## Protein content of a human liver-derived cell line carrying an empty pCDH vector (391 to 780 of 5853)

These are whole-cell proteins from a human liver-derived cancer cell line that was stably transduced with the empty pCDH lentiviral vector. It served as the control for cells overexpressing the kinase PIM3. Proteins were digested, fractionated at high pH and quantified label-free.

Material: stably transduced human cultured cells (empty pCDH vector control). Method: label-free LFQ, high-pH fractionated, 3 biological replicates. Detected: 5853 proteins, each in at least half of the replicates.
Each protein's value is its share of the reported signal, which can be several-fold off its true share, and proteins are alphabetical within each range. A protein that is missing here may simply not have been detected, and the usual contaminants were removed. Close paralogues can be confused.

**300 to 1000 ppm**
Gene	Name
ABCF1	ATP-binding cassette sub-family F member 1
ACADVL	Very long-chain specific acyl-CoA dehydrogenase, mitochondrial
ACOX1	Peroxisomal acyl-coenzyme A oxidase 1
ACTR3	Actin-related protein 3
ADH5	Alcohol dehydrogenase class-3
ADSL	Adenylosuccinate lyase
AGL	Glycogen debranching enzyme
AHSA1	Activator of 90 kDa heat shock protein ATPase homolog 1
AIFM1	Apoptosis-inducing factor 1, mitochondrial
AIMP1	Aminoacyl tRNA synthase complex-interacting multifunctional protein 1
AKAP12	A-kinase anchor protein 12
ALDH7A1	Alpha-aminoadipic semialdehyde dehydrogenase
ANPEP	Aminopeptidase N
ANXA11	Annexin A11
ANXA7	Annexin A7
AP2B1	AP-2 complex subunit beta
APEX1	DNA repair nuclease/redox regulator APEX1
APMAP	Adipocyte plasma membrane-associated protein
ARF4	ADP-ribosylation factor 4
ARHGDIA	Rho GDP-dissociation inhibitor 1
ATP1B1	Sodium/potassium-transporting ATPase subunit beta-1
ATP2B1	Plasma membrane calcium-transporting ATPase 1
ATP5F1C	ATP synthase F(1) complex subunit gamma, mitochondrial
ATP5PD	ATP synthase peripheral stalk subunit d, mitochondrial
ATRIP	ATR-interacting protein
BAG6	Large proline-rich protein BAG6
BRD3	Bromodomain-containing protein 3
CACYBP	Calcyclin-binding protein
CAPN1	Calpain-1 catalytic subunit
CAPRIN1	Caprin-1
CAPZA2	F-actin-capping protein subunit alpha-2
CAST	Calpastatin
CBR1	Carbonyl reductase [NADPH] 1
CBX3	Chromobox protein homolog 3
CDV3	Protein CDV3 homolog
CHORDC1	Cysteine and histidine-rich domain-containing protein 1
CNDP2	Cytosolic non-specific dipeptidase
CNPY2	Protein canopy homolog 2
COMT	Catechol O-methyltransferase
COPE	Coatomer subunit epsilon
COX6B1	Cytochrome c oxidase subunit 6B1
CPD	Carboxypeptidase D
CS	Citrate synthase, mitochondrial
CTTN	Src substrate cortactin
DBN1	Drebrin
DCTN1	Dynactin subunit 1
DCTN2	Dynactin subunit 2
DDAH1	N(G),N(G)-dimethylarginine dimethylaminohydrolase 1
DDB1	DNA damage-binding protein 1
DDOST	Dolichyl-diphosphooligosaccharide--protein glycosyltransferase 48 kDa subunit
DDX19A	ATP-dependent RNA helicase DDX19A
DECR1	2,4-dienoyl-CoA reductase [(3E)-enoyl-CoA-producing], mitochondrial
DLAT	Dihydrolipoyllysine-residue acetyltransferase component of pyruvate dehydrogenase complex, mitochondrial
DLD	Dihydrolipoyl dehydrogenase, mitochondrial
DNAJA1	DnaJ homolog subfamily A member 1
DNAJB11	DnaJ homolog subfamily B member 11
DNM1L	Dynamin-1-like protein
DPP3	Dipeptidyl peptidase 3
ECHS1	Enoyl-CoA hydratase, mitochondrial
EIF1	Eukaryotic translation initiation factor 1
EIF2A	Eukaryotic translation initiation factor 2A
EIF2S2	Eukaryotic translation initiation factor 2 subunit 2
EIF3C/EIF3CL	Eukaryotic translation initiation factor 3 subunit C
EIF3D	Eukaryotic translation initiation factor 3 subunit D
EIF3E	Eukaryotic translation initiation factor 3 subunit E
EIF3L	Eukaryotic translation initiation factor 3 subunit L
EIF4B	Eukaryotic translation initiation factor 4B
EIF5B	Eukaryotic translation initiation factor 5B
ELAVL1	ELAV-like protein 1
EML4	Echinoderm microtubule-associated protein-like 4
ERLIN2	Erlin-2
ERO1A	ERO1-like protein alpha
ESD	S-formylglutathione hydrolase
ESYT1	Extended synaptotagmin-1
ETF1	Eukaryotic peptide chain release factor subunit 1
ETFA	Electron transfer flavoprotein subunit alpha, mitochondrial
ETFB	Electron transfer flavoprotein subunit beta
FARSA	Phenylalanine--tRNA ligase alpha subunit
FARSB	Phenylalanine--tRNA ligase beta subunit
FEN1	Flap endonuclease 1
FKBP1A	Peptidyl-prolyl cis-trans isomerase FKBP1A
FKBP3	Peptidyl-prolyl cis-trans isomerase FKBP3
FUS	RNA-binding protein FUS
G6PD	Glucose-6-phosphate 1-dehydrogenase
GBF1	Golgi-specific brefeldin A-resistance guanine nucleotide exchange factor 1
GCLM	Glutamate--cysteine ligase regulatory subunit
GLO1	Lactoylglutathione lyase
GLRX3	Glutaredoxin-3
GMPS	GMP synthase [glutamine-hydrolyzing]
GNB1	Guanine nucleotide-binding protein G(I)/G(S)/G(T) subunit beta-1
GSR	Glutathione reductase, mitochondrial
GSTO1	Glutathione S-transferase omega-1
GTF2I	General transcription factor II-I
H2AZ2/H2AZ1	Histone H2A.V
HADHB	Trifunctional enzyme subunit beta, mitochondrial
HARS1	Histidine--tRNA ligase, cytoplasmic
HDGF	Hepatoma-derived growth factor
HM13	Signal peptide peptidase
HMGA1	High mobility group protein HMG-I/HMG-Y
HMGCS1	Hydroxymethylglutaryl-CoA synthase, cytoplasmic
HNRNPA0	Heterogeneous nuclear ribonucleoprotein A0
HNRNPDL	Heterogeneous nuclear ribonucleoprotein D-like
HNRNPF	Heterogeneous nuclear ribonucleoprotein F
HNRNPH3	Heterogeneous nuclear ribonucleoprotein H3
HUWE1	E3 ubiquitin-protein ligase HUWE1
IARS2	Isoleucine--tRNA ligase, mitochondrial
ICAM1	Intercellular adhesion molecule 1
IMMT	MICOS complex subunit MIC60
IPO4	Importin-4
IQGAP2	Ras GTPase-activating-like protein IQGAP2
ITGB1	Integrin beta-1
JUP	Junction plakoglobin
KARS1	Lysine--tRNA ligase
KHDRBS1	KH domain-containing, RNA-binding, signal transduction-associated protein 1
KIF5B	Kinesin-1 heavy chain
KPNA2	Importin subunit alpha-1
KTN1	Kinectin
LAP3	Cytosol aminopeptidase
LASP1	LIM and SH3 domain protein 1
LETM1	Mitochondrial proton/calcium exchanger protein
LMAN1	Protein ERGIC-53
LMAN2	Vesicular integral-membrane protein VIP36
LMNB1	Lamin-B1
LONP1	Lon protease homolog, mitochondrial
LRRC59	Leucine-rich repeat-containing protein 59
MACF1	Microtubule-actin cross-linking factor 1, isoforms 1/2/3/4/5
MAP4	Microtubule-associated protein 4
MAPK1	Mitogen-activated protein kinase 1
MAPRE1	Microtubule-associated protein RP/EB family member 1
MCM2	DNA replication licensing factor MCM2
MCM4	DNA replication licensing factor MCM4
MCM5	DNA replication licensing factor MCM5
MCM6	DNA replication licensing factor MCM6
MCM7	DNA replication licensing factor MCM7
MIF	Macrophage migration inhibitory factor
MSH6	DNA mismatch repair protein Msh6
MYH10	Myosin-10
MYL12A/MYL12B/MYL9	Myosin regulatory light chain 12A
MYO6	Unconventional myosin-VI
NAA15	N-alpha-acetyltransferase 15, NatA auxiliary subunit
NACA	Nascent polypeptide-associated complex subunit alpha, muscle-specific form
NDUFAB1	Acyl carrier protein, mitochondrial
NDUFS1	NADH-ubiquinone oxidoreductase 75 kDa subunit, mitochondrial
NOMO2/NOMO3	BOS complex subunit NOMO2
NPEPPS	Puromycin-sensitive aminopeptidase
NSFL1C	NSFL1 cofactor p47
OAT	Ornithine aminotransferase, mitochondrial
PAK2	Serine/threonine-protein kinase PAK 2
PC	Pyruvate carboxylase, mitochondrial
PCK2	Phosphoenolpyruvate carboxykinase [GTP], mitochondrial
PCMT1	Protein-L-isoaspartate(D-aspartate) O-methyltransferase
PFAS	Phosphoribosylformylglycinamidine synthase
PGM1	Phosphoglucomutase-1
PGM3	Phosphoacetylglucosamine mutase
PLS3	Plastin-3
POR	NADPH--cytochrome P450 reductase
PRDX2	Peroxiredoxin-2
PRMT1	Protein arginine N-methyltransferase 1
PRPS1	Ribose-phosphate pyrophosphokinase 1
PSAP	Prosaposin
PSAT1	Phosphoserine aminotransferase
PSMA1	Proteasome subunit alpha type-1
PSMA3	Proteasome subunit alpha type-3
PSMA6	Proteasome subunit alpha type-6
PSMB3	Proteasome subunit beta type-3
PSMC1	26S proteasome regulatory subunit 4
PSMC4	26S proteasome regulatory subunit 6B
PSMC5	26S proteasome regulatory subunit 8
PSMC6	26S proteasome regulatory subunit 10B
PSMD13	26S proteasome non-ATPase regulatory subunit 13
PSMD3	26S proteasome non-ATPase regulatory subunit 3
PSMD4	26S proteasome non-ATPase regulatory subunit 4
PSMD6	26S proteasome non-ATPase regulatory subunit 6
PTMA	Prothymosin alpha
PYGB	Glycogen phosphorylase, brain form
RAB2A	Ras-related protein Rab-2A
RAB7A	Ras-related protein Rab-7a
RANBP1	Ran-specific GTPase-activating protein
RANGAP1	Ran GTPase-activating protein 1
RBBP7	Histone-binding protein RBBP7
RBMX	RNA-binding motif protein, X chromosome
RCN1	Reticulocalbin-1
RDX	Radixin
RECQL	ATP-dependent DNA helicase Q1
RHOA	Transforming protein RhoA
RPL10	Large ribosomal subunit protein uL16
RPL11	Large ribosomal subunit protein uL5
RPL13A/RPL13AP3	Large ribosomal subunit protein uL13
RPL18A	Large ribosomal subunit protein eL20
RPL19	Large ribosomal subunit protein eL19
RPL21	Large ribosomal subunit protein eL21
RPL23A	Large ribosomal subunit protein uL23
RPL27	Large ribosomal subunit protein eL27
RPL36	Large ribosomal subunit protein eL36
RPLP1	Large ribosomal subunit protein P1
RPS10	Small ribosomal subunit protein eS10
RPS11	Small ribosomal subunit protein uS17
RPS15	Small ribosomal subunit protein uS19
RPS15A	Small ribosomal subunit protein uS8
RPS16	Small ribosomal subunit protein uS9
RPS17	Small ribosomal subunit protein eS17
RPS18	Small ribosomal subunit protein uS13
RPS21	Small ribosomal subunit protein eS21
RPS24	Small ribosomal subunit protein eS24
RPS25	Small ribosomal subunit protein eS25
RPS28	Small ribosomal subunit protein eS28
RPS6KA3	Ribosomal protein S6 kinase alpha-3
RPS9	Small ribosomal subunit protein uS4
RSL1D1	Ribosomal L1 domain-containing protein 1
RTN4	Reticulon-4
RUVBL1	RuvB-like 1
RUVBL2	RuvB-like 2
SCP2	Sterol carrier protein 2
SEC13	Protein SEC13 homolog
SEC23A	Protein transport protein Sec23A
SEC31A	Protein transport protein Sec31A
SEC63	Translocation protein SEC63 homolog
SEPTIN7	Septin-7
SEPTIN9	Septin-9
SF3A1	Splicing factor 3A subunit 1
SLC25A13	Electrogenic aspartate/glutamate antiporter SLC25A13, mitochondrial
SRM	Spermidine synthase
SRP14	Signal recognition particle 14 kDa protein
SRRM2	Serine/arginine repetitive matrix protein 2
SRRT	Serrate RNA effector molecule homolog
SRSF2	Serine/arginine-rich splicing factor 2
SRSF3	Serine/arginine-rich splicing factor 3
SSRP1	FACT complex subunit SSRP1
STAT1	Signal transducer and activator of transcription 1-alpha/beta
STMN1	Stathmin
SUGT1	Protein SGT1 homolog
SUPT16H	FACT complex subunit SPT16
TES	Testin
TMED10	Transmembrane emp24 domain-containing protein 10
TOP2A	DNA topoisomerase 2-alpha
TPM2	Tropomyosin beta chain
TPT1	Translationally-controlled tumor protein
TST	Thiosulfate sulfurtransferase
TUBA1C	Tubulin alpha-1C chain
TUBB8	Tubulin beta-8 chain
TWF1	Twinfilin-1
TXN	Thioredoxin
TXNL1	Thioredoxin-like protein 1
U2AF2	Splicing factor U2AF 65 kDa subunit
UBA2	SUMO-activating enzyme subunit 2
UBE2I	SUMO-conjugating enzyme UBC9
UBE2L3/UBE2L5	Ubiquitin-conjugating enzyme E2 L3
UGGT1	UDP-glucose:glycoprotein glucosyltransferase 1
UGP2	UTP--glucose-1-phosphate uridylyltransferase
UPF1	Regulator of nonsense transcripts 1
UQCRC1	Cytochrome b-c1 complex subunit 1, mitochondrial
UQCRC2	Cytochrome b-c1 complex subunit 2, mitochondrial
USP7	Ubiquitin carboxyl-terminal hydrolase 7
UTRN	Utrophin
VPS35	Vacuolar protein sorting-associated protein 35
WARS1	Tryptophan--tRNA ligase, cytoplasmic
WDR12	Ribosome biogenesis protein WDR12
YARS1	Tyrosine--tRNA ligase, cytoplasmic
YLPM1	YLP motif-containing protein 1
YWHAG	14-3-3 protein gamma
YWHAH	14-3-3 protein eta

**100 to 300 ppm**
Gene name	Protein
AAAS	Aladin
ACACA	Acetyl-CoA carboxylase 1
ACTR2	Actin-related protein 2
AFDN	Afadin
AHCYL1	S-adenosylhomocysteine hydrolase-like protein 1
ALDH1B1	Aldehyde dehydrogenase X, mitochondrial
ALYREF	THO complex subunit 4
ANP32E	Acidic leucine-rich nuclear phosphoprotein 32 family member E
AP2A1	AP-2 complex subunit alpha-1
APEH	Acylamino-acid-releasing enzyme
ARPC2	Actin-related protein 2/3 complex subunit 2
ATL3	Atlastin-3
ATP5PB	ATP synthase peripheral stalk subunit b, mitochondrial
ATP5PF	ATP synthase peripheral stalk subunit F6, mitochondrial
ATP5PO	ATP synthase peripheral stalk subunit OSCP, mitochondrial
ATP6V1A	V-type proton ATPase catalytic subunit A
BCAP31	B-cell receptor-associated protein 31
BTF3	Transcription factor BTF3
BUB3	Mitotic checkpoint protein BUB3
CAT	Catalase
CDC37	Hsp90 co-chaperone Cdc37
CDC42	Cell division control protein 42 homolog
CDC5L	Cell division cycle 5-like protein
CLINT1	Clathrin interactor 1
CORO1C	Coronin-1C
COX4I1	Cytochrome c oxidase subunit 4 isoform 1, mitochondrial
COX5B	Cytochrome c oxidase subunit 5B, mitochondrial
CPNE3	Copine-3
CSNK2B	Casein kinase II subunit beta
CTNNB1	Catenin beta-1
CTSA	Lysosomal protective protein
CTSB	Cathepsin B
DAZAP1	DAZ-associated protein 1
DDX46	Probable ATP-dependent RNA helicase DDX46
DDX6	Probable ATP-dependent RNA helicase DDX6
DNMT1	DNA (cytosine-5)-methyltransferase 1
EGFR	Epidermal growth factor receptor
EIF3G	Eukaryotic translation initiation factor 3 subunit G
EIF3H	Eukaryotic translation initiation factor 3 subunit H
EIF3J	Eukaryotic translation initiation factor 3 subunit J
EIF3M	Eukaryotic translation initiation factor 3 subunit M
EIF4G2	Eukaryotic translation initiation factor 4 gamma 2
EIF5	Eukaryotic translation initiation factor 5
FAF2	FAS-associated factor 2
FANCI	Fanconi anemia group I protein
FBL	rRNA 2'-O-methyltransferase fibrillarin
FN1	Fibronectin
FSCN1	Fascin
FUBP3	Far upstream element-binding protein 3
G3BP2	Ras GTPase-activating protein-binding protein 2
GALNT2	Polypeptide N-acetylgalactosaminyltransferase 2
GMDS	GDP-mannose 4,6 dehydratase
GOLGB1	Golgin subfamily B member 1
HGD	Homogentisate 1,2-dioxygenase
HSD17B11	Estradiol 17-beta-dehydrogenase 11
HSD17B4	Peroxisomal multifunctional enzyme type 2
IDE	Insulin-degrading enzyme
IGF2BP2	Insulin-like growth factor 2 mRNA-binding protein 2
IGF2BP3	Insulin-like growth factor 2 mRNA-binding protein 3
IGFBP1	Insulin-like growth factor-binding protein 1
KYNU	Kynureninase
MRPL12	Large ribosomal subunit protein bL12m
MSH2	DNA mismatch repair protein Msh2
MYBBP1A	Myb-binding protein 1A
MYOF	Myoferlin
NAMPT	Nicotinamide phosphoribosyltransferase
NCEH1	Neutral cholesterol ester hydrolase 1
NOP56	Nucleolar protein 56
NOP58	Nucleolar protein 58
NSF	Vesicle-fusing ATPase
NUP155	Nuclear pore complex protein Nup155
NUP93	Nuclear pore complex protein Nup93
OTUB1	Ubiquitin thioesterase OTUB1
PAFAH1B1	Platelet-activating factor acetylhydrolase IB subunit beta
PDCD11	Protein RRP5 homolog
PDCD5	Programmed cell death protein 5
PDLIM5	PDZ and LIM domain protein 5
PFDN5	Prefoldin subunit 5
PFKP	ATP-dependent 6-phosphofructokinase, platelet type
PNPT1	Polyribonucleotide nucleotidyltransferase 1, mitochondrial
PRRC2C	Protein PRRC2C
PSMB4	Proteasome subunit beta type-4
PSME3	Proteasome activator complex subunit 3
PSPH	Phosphoserine phosphatase
PTPN12	Tyrosine-protein phosphatase non-receptor type 12
PUF60	Poly(U)-binding-splicing factor PUF60
RAB1B	Ras-related protein Rab-1B
RAB5C	Ras-related protein Rab-5C
RAD23B	UV excision repair protein RAD23 homolog B
RBBP4	Histone-binding protein RBBP4
RCC1	Regulator of chromosome condensation
RCC2	Protein RCC2
RFC4	Replication factor C subunit 4
RPL15	Large ribosomal subunit protein eL15
RPL26	Large ribosomal subunit protein uL24
RPL31	Large ribosomal subunit protein eL31
RPL35	Large ribosomal subunit protein uL29
RPL38	Large ribosomal subunit protein eL38
S100A10	Protein S100-A10
S100P	Protein S100-P
SAE1	SUMO-activating enzyme subunit 1
SARNP	SAP domain-containing ribonucleoprotein
SEC24C	Protein transport protein Sec24C
SEPTIN11	Septin-11
SERPINB6	Serpin B6
SFXN1	Sideroflexin-1
SMS	Spermine synthase
SNRNP70	U1 small nuclear ribonucleoprotein 70 kDa
SNRPD2	Small nuclear ribonucleoprotein Sm D2
SNRPD3	Small nuclear ribonucleoprotein Sm D3
SRSF9	Serine/arginine-rich splicing factor 9
SSBP1	Single-stranded DNA-binding protein, mitochondrial
SSR1	Translocon-associated protein subunit alpha
SSR4	Translocon-associated protein subunit delta
STAT3	Signal transducer and activator of transcription 3
STAU1	Double-stranded RNA-binding protein Staufen homolog 1
TM9SF2	Transmembrane 9 superfamily member 2
TMEM205	Transmembrane protein 205
TMEM63B	Mechanosensitive cation channel TMEM63B
TOMM70	Mitochondrial import receptor subunit TOM70
TPD52L2	Tumor protein D54
TRIM25	E3 ubiquitin/ISG15 ligase TRIM25
TTLL12	Tubulin--tyrosine ligase-like protein 12
TXNRD1	Thioredoxin reductase 1, cytoplasmic
UBR4	E3 ubiquitin-protein ligase UBR4
VAPB	Vesicle-associated membrane protein-associated protein B/C
VAT1	Synaptic vesicle membrane protein VAT-1 homolog
VDAC3	Non-selective voltage-gated ion channel VDAC3
XPO5	Exportin-5